Oryza sativa Ubiquitin thioesterase OTU (OsJ_05505)

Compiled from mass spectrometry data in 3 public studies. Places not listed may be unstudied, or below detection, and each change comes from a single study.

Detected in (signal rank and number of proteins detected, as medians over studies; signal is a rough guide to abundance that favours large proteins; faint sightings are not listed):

- seed — #1300 of 6000 (1 study)
- leaf — #4400 of 7800 (3 studies, 2800 to 4500)

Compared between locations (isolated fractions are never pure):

- seed vs leaf — Oryza sativa — 2.6x higher (n=3)